# Uncharacterized protein (RRP1B), Gallus gallus

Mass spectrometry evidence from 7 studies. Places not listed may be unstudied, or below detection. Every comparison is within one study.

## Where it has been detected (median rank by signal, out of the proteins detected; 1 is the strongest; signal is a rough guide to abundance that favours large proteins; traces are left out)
• DT40 cells; rank 620 of 5100 (2 studies, 500 to 750)
• bursa of Fabricius (Gallus gallus with Reticuloendotheliosis virus); rank 680 of 5600 (1 study)
• midbrain; rank 1500 of 5800 (1 study)
• liver; rank 2600 of 5300 (1 study)

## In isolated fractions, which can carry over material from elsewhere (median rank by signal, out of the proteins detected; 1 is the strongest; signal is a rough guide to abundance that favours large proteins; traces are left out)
• DT40 cells, chromatin; rank 250 of 4200 (1 study)

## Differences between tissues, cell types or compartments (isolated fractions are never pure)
• Gallus gallus embryo cells; migrasomes (collagen) vs cell body: 1.7-fold lower (n=3)
• Gallus gallus embryo cells; migrasomes (trypsin) vs cell body: 1.4-fold lower (n=2)

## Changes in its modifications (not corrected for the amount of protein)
• S238+S239+S246 phosphorylation (A0A1D5PAP2): chicken embryos (blastoderm); 4 h incubation at 37.8 °C vs diapause: 1.6-fold higher (n=3)
• S628 phosphorylation (A0A1D5PAP2): chicken embryos (blastoderm); 4 h incubation at 37.8 °C vs diapause: 2.5-fold higher (n=3)